# Uncharacterized protein (ARF3), Sus scrofa

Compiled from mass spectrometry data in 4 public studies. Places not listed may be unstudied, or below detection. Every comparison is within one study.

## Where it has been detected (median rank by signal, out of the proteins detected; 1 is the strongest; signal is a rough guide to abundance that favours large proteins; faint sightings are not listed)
  proximal colon — rank 160 of 3500 (1 study)
  distal colon — rank 200 of 3200 (1 study)
  lung — rank 230 of 4200 (2 studies, 200 to 270)
  stomach fundus — rank 210 of 2400 (1 study)
  stomach pylorus — rank 260 of 3000 (1 study)
  cecum — rank 290 of 3500 (1 study)
  duodenum — rank 320 of 3500 (1 study)
  jejunum — rank 440 of 3500 (1 study)
  ileum — rank 1400 of 3300 (1 study)

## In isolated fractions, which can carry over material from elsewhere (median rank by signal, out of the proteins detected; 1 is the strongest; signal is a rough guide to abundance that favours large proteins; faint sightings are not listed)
  seminal plasma, extracellular vesicles — rank 140 of 1800 (1 study)